== PA4679 (Protein TonB), Pseudomonas aeruginosa ==

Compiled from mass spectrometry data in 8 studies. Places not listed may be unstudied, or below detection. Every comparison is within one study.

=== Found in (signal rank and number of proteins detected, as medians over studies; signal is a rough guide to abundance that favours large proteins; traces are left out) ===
• cultured cells | rank 1900 of 3300 (7 studies, 630 to 2800)
• cultured cells (Pseudomonas aeruginosa with Pseudomonas phage phiKZ) | rank 2300 of 3300 (1 study)
• cultured cells (Pseudomonas aeruginosa with Pseudomonas phage WCHPA-P1) | rank 2400 of 3400 (1 study)

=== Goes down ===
• Pseudomonas aeruginosa cultured in LB medium to early stationary phase; oxaborole-resistant mutant 5 vs wild type: 2.2-fold (n=4)
• Pseudomonas aeruginosa cultured in LB medium to early stationary phase; oxaborole-resistant mutant 7 vs wild type: 1.8-fold (n=4)
• Pseudomonas aeruginosa cultured in LB medium to early stationary phase; oxaborole-resistant mutant 10 vs wild type: 1.6-fold (n=4)
• Pseudomonas aeruginosa cultured in LB medium to early stationary phase; oxaborole-resistant mutant 11 vs wild type: 2.3-fold (n=4)